== PODXL, Podocalyxin, Canis lupus [Q52S86] ==

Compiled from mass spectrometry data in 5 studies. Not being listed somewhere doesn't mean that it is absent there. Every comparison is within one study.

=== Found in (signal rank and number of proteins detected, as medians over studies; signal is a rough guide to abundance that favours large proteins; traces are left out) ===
endothelial colony-forming cells: no. 600 of 7200 (1 study)
MDCK cells (Canis lupus familiaris with Influenza A virus): no. 580 of 1300 (1 study)
SI-6 cells (Canis lupus familiaris with Influenza A virus): no. 800 of 1300 (1 study)

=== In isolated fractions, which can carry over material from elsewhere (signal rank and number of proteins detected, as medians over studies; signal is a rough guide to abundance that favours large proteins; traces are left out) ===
MDCK cells, extracellular vesicles: no. 190 of 680 (2 studies, 170 to 220)

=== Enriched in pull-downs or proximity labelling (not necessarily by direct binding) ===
streptavidin pull-downs of APEX2 proximity-labelled proteins from MDCK-II cells; Pals1-APEX2-EGFP with H2O2 (0 min) vs no-peroxide control: quantified only in Pals1 0 min (n=3)
streptavidin pull-downs of APEX2 proximity-labelled proteins from MDCK-II cells; Pals1-APEX2-EGFP (0 min) vs NES-APEX2 control: 4.7x (n=4)